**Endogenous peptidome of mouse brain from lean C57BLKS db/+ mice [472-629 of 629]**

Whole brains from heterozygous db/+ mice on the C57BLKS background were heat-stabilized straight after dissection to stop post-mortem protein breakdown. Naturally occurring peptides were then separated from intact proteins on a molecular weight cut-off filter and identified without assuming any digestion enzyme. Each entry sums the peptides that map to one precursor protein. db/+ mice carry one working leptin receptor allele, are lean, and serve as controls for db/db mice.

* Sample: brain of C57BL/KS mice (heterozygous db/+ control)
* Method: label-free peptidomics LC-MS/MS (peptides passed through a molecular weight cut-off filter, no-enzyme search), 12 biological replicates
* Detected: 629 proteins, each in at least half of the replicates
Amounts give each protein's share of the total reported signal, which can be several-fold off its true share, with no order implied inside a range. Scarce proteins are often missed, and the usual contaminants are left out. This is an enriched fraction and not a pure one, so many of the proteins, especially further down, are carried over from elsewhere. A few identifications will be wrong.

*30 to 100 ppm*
gene_name,name,usual_location
Acyp2,Acylphosphatase-2,
Adam10,Disintegrin and metalloproteinase domain-containing protein 10,cell membrane and Golgi
Agfg1,Arf-GAP domain and FG repeat-containing protein 1,nucleus and cytoplasmic vesicle
Anp32e,Acidic leucine-rich nuclear phosphoprotein 32 family member E,cytoplasm and nucleus
Atp2b3,Calcium-transporting ATPase,
Bod1,Biorientation of chromosomes in cell division protein 1,cytoplasm and cytoskeleton
Camk2n1,Calcium/calmodulin-dependent protein kinase II inhibitor 1,synapse and cell projection
Cand1,Cullin-associated NEDD8-dissociated protein 1,cytoplasm and nucleus
Chchd10,Coiled-coil-helix-coiled-coil-helix domain containing 10,
Chchd4,Mitochondrial intermembrane space import and assembly protein 40,mitochondrion
Cstb,Cystatin-B,cytoplasm
Dkk3,Dickkopf-related protein 3,secreted
Dnlz,DNL-type zinc finger protein,mitochondrion
Fam171a2,Protein FAM171A2,membrane
Gap43,Neuromodulin,cell membrane and cell projection
Gbf1,Golgi-specific brefeldin A-resistance guanine nucleotide exchange factor 1,Golgi and endoplasmic reticulum
Glrx,Glutaredoxin-1,cytoplasm
Gm6793,Heterogeneous nuclear ribonucleoprotein A3,
Gstp1/Gstp2,Glutathione S-transferase P 1,cytoplasm and mitochondrion
Hspa5,Endoplasmic reticulum chaperone BiP,endoplasmic reticulum and melanosome
Ina,Alpha-internexin,
Isca1,"Iron-sulfur cluster assembly 1 homolog, mitochondrial",mitochondrion
Lamp1,Lysosome-associated membrane glycoprotein 1,lysosome and endosome membrane
Lamp2,Lysosome-associated membrane glycoprotein 2,lysosome and endosome membrane
Lmtk3/Wt1,Serine/threonine-protein kinase LMTK3,membrane and cell projection
Lrrc4b,Leucine-rich repeat-containing protein 4B,membrane and presynaptic cell membrane
Luzp2,Leucine zipper protein 2,secreted
Map1b,Microtubule-associated protein 1B,cytoplasm and cytoskeleton
Mrpl41,Large ribosomal subunit protein mL41,mitochondrion
Mtx3,Metaxin,
Ndrg1,Protein NDRG1,cytoplasm and cytosol
Nefh,Neurofilament heavy polypeptide,cytoplasm and cytoskeleton
Nlgn3,Neuroligin-3,cell membrane and synapse
Nmb,Neuromedin-B,secreted and cell projection
Pafah1b2,Platelet-activating factor acetylhydrolase IB subunit alpha2,cytoplasm
Pfn2,Profilin-2,cytoplasm and cytoskeleton
Pgrmc1,Membrane-associated progesterone receptor component 1,microsome membrane and endoplasmic reticulum
Ppp1r17,Protein phosphatase 1 regulatory subunit 17,
Ppp1r1a,Protein phosphatase 1 regulatory subunit 1A,
Ppt1,Palmitoyl-protein thioesterase 1,lysosome and secreted
Psip1,PC4 and SFRS1-interacting protein,
Psmd7,26S proteasome non-ATPase regulatory subunit 7,
Rangap1,Ran GTPase-activating protein 1,cytoplasm and nucleus
Rbfa,"Putative ribosome-binding factor A, mitochondrial",mitochondrion
Rere,Arginine-glutamic acid dipeptide repeats protein,nucleus and pml body
Rtn4,Reticulon-4,endoplasmic reticulum and cell membrane
Serpina1c/Serpina1e/Serpina1b/…,Alpha-1-antitrypsin 1-3,secreted
Sf3b2,Splicing factor 3B subunit 2,nucleus
Sh3bgrl,Adapter Sh3bgrl,cytoplasm and cytosol
Shank2,SH3 and multiple ankyrin repeat domains protein 2,apical cell membrane and cytoplasm
Slc6a1,Sodium- and chloride-dependent GABA transporter 1,cell membrane and presynapse
Slirp,"SRA stem-loop-interacting RNA-binding protein, mitochondrial",mitochondrion and nucleus
Tbca,Tubulin-specific chaperone A,cytoplasm and cytoskeleton
Tmem65,Transmembrane protein 65,cell membrane and mitochondrion
Tpr,Nucleoprotein TPR,nucleus and nuclear pore complex
Trim28,Transcription intermediary factor 1-beta,nucleus
Trmt112,Multifunctional methyltransferase subunit TRM112-like protein,nucleus and nucleoplasm
Tuba4a,Tubulin alpha-4A chain,cytoplasm and cytoskeleton
Uqcrc2,"Cytochrome b-c1 complex subunit 2, mitochondrial",mitochondrion
Znrd2,Protein ZNRD2,cytoplasm

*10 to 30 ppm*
gene_name,protein,usual_location
Acan,Aggrecan core protein,secreted and extracellular space
Afg3l2,Mitochondrial inner membrane m-AAA protease component AFG3L2,mitochondrion
Ak1,Adenylate kinase isoenzyme 1,cytoplasm
Atg13,Autophagy-related protein 13,cytoplasm and cytosol
Atp2b4,Calcium-transporting ATPase,
Aurkaip1,Small ribosomal subunit protein mS38,mitochondrion and nucleus
Camk2a,Calcium/calmodulin-dependent protein kinase type II subunit alpha,cytoplasm and synapse
Capzb,F-actin-capping protein subunit beta,cytoplasm and cytoskeleton
Cbarp,Voltage-dependent calcium channel beta subunit-associated regulatory protein,cytoplasmic vesicle and secretory vesicle
Cbln3,Cerebellin-3,endoplasmic reticulum and Golgi
Cfl2,Cofilin-2,nucleus and cytoplasm
Clip1,CAP-Gly domain-containing linker protein 1,cytoplasm and cytoskeleton
Clstn3,Calsyntenin-3,postsynaptic cell membrane and endoplasmic reticulum
Cma1,Chymase,secreted and cytoplasmic granule
Coq9,"Ubiquinone biosynthesis protein COQ9, mitochondrial",mitochondrion
Ddah1,"N(G),N(G)-dimethylarginine dimethylaminohydrolase 1",
Ddah2,Putative hydrolase DDAH2,cytoplasm and mitochondrion
Eef1a1,Elongation factor 1-alpha 1,cytoplasm and nucleus
Eif3f,Eukaryotic translation initiation factor 3 subunit F,cytoplasm
Elfn2,Protein phosphatase 1 regulatory subunit 29,membrane
Ensa,Alpha-endosulfine,cytoplasm
Epb41l3,Band 4.1-like protein 3,cytoplasm and cytoskeleton
Erp29,Endoplasmic reticulum resident protein 29,endoplasmic reticulum and melanosome
Fabp5,Fatty acid-binding protein 5,cytoplasm and nucleus
Fam171b,Protein FAM171B,cytoplasmic granule and membrane
Galc,Galactocerebrosidase,lysosome
Gda,Guanine deaminase,
Gfm1,"Elongation factor G, mitochondrial",mitochondrion
Gnrh1,Progonadoliberin-1,secreted
Got2,"Aspartate aminotransferase, mitochondrial",mitochondrion and cell membrane
Gsn,Gelsolin,cytoplasm and cytoskeleton
H2ax,Histone H2AX,nucleus and chromosome
Hexb,Beta-hexosaminidase subunit beta,lysosome and cytoplasmic vesicle
Hist1h2ap/Hist1h2ao/Hist1h2an/…,Histone H2A type 1-P,nucleus and chromosome
Hist1h2bp/H2bc3/H2bc7/…,Histone H2B type 1-P,nucleus and chromosome
Hmgn1,Non-histone chromosomal protein HMG-14,nucleus and cytoplasm
Hpcal4,Hippocalcin-like protein 4,
Hsp90b1,Endoplasmin,endoplasmic reticulum and sarcoplasmic reticulum lumen
Ica1l,Islet cell autoantigen 1-like protein,
Idh3g,"Isocitrate dehydrogenase [NAD] subunit gamma 1, mitochondrial",mitochondrion
Iqsec1,IQ motif and SEC7 domain-containing protein 1,cytoplasm and nucleus
Kcnc3,Voltage-gated potassium channel KCNC3,cell membrane and presynaptic cell membrane
Leo1,RNA polymerase-associated protein LEO1,nucleus
Lmna,Prelamin-A/C,nucleus and nucleoplasm
Lrrc59,Leucine-rich repeat-containing protein 59,microsome membrane and endoplasmic reticulum
Map6d1,MAP6 domain-containing protein 1,Golgi and cytoplasm
Mbp,Myelin basic protein,myelin membrane and cytoplasm
Mrpl12,Large ribosomal subunit protein bL12m,mitochondrion
Mtres1,Mitochondrial transcription rescue factor 1,mitochondrion
Ncam1,Neural cell adhesion molecule 1,cell membrane
Ndel1/Nde1,Nuclear distribution protein nudE-like 1,cytoplasm and cytoskeleton
Ndufa7,NADH dehydrogenase [ubiquinone] 1 alpha subcomplex subunit 7,mitochondrion
Nfic,Nuclear factor 1 C-type,nucleus
Npm1,Nucleophosmin,nucleus and nucleolus
Nsfl1c,NSFL1 cofactor p47,nucleus and Golgi
Nup62,Nuclear pore glycoprotein p62,nucleus and nuclear pore complex
Peg3,Paternally-expressed gene 3 protein,nucleus and cytoplasm
Podxl,Podocalyxin,apical cell membrane and cell projection
Ppp1r1b,Protein phosphatase 1 regulatory subunit 1B,cytoplasm
Prrc2c,Protein PRRC2C,cytoplasm and stress granule
Prrt1,Proline-rich transmembrane protein 1,cell membrane and synapse
Prrt3,Proline-rich transmembrane protein 3,membrane
Pth2,Tuberoinfundibular peptide of 39 residues,secreted
Qdpr,Dihydropteridine reductase,
Rasal1,RasGAP-activating-like protein 1,
Rtn1,Reticulon-1,endoplasmic reticulum and Golgi
S100a10,Protein S100-A10,
Sdhb,"Succinate dehydrogenase [ubiquinone] iron-sulfur subunit, mitochondrial",mitochondrion
Sec16a,Protein transport protein Sec16A,endoplasmic reticulum and Golgi
Slc4a4,Anion exchange protein,
Snu13,NHP2-like protein 1,nucleus and nucleolus
Stmn1,Stathmin,cytoplasm and cytoskeleton
Suclg2,"Succinate--CoA ligase [GDP-forming] subunit beta, mitochondrial",mitochondrion
Tagln3,Transgelin-3,
Tlr9,Toll-like receptor 9,endoplasmic reticulum and endosome
Tm7sf3,Transmembrane 7 superfamily member 3,cell membrane
Tmod2,Tropomodulin-2,cytoplasm and cytoskeleton
Tomm7,Mitochondrial import receptor subunit TOM7 homolog,mitochondrion
Tpm3,Tropomyosin alpha-3 chain,cytoplasm and cytoskeleton
Tpsb2,Tryptase beta-2,secreted
Tuba1a/Tuba3a,Tubulin alpha-1A chain,cytoplasm and cytoskeleton
Tubb5,Tubulin beta-5 chain,cytoplasm and cytoskeleton
Ube2v2,Ubiquitin-conjugating enzyme E2 variant 2,
Wbp11,WW domain-binding protein 11,nucleus and cytoplasm
Wbp2,WW domain-binding protein 2,cytoplasm and nucleus

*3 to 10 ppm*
gene_name,description,usual_location
Dmac2,Distal membrane-arm assembly complex protein 2,mitochondrion
Epb41l2,Band 4.1-like protein 2,cytoplasm and cytoskeleton
Glud1,"Glutamate dehydrogenase 1, mitochondrial",mitochondrion and endoplasmic reticulum
Huwe1,E3 ubiquitin-protein ligase HUWE1,cytoplasm and nucleus
Kiaa0513,Uncharacterized protein KIAA0513,
Lin7a,Protein lin-7 homolog A,cell membrane and basolateral cell membrane
Ndufb8,"NADH dehydrogenase [ubiquinone] 1 beta subcomplex subunit 8, mitochondrial",mitochondrion
Psd2,PH and SEC7 domain-containing protein 2,cell membrane and cell projection
Rnf126,E3 ubiquitin-protein ligase RNF126,cytoplasm and nucleus
Sirt2,NAD-dependent protein deacetylase sirtuin-2,nucleus and cytoplasm
Smap,Small acidic protein,
Tpd52,Tumor protein D52,
Yap1,Transcriptional coactivator YAP1,cytoplasm and nucleus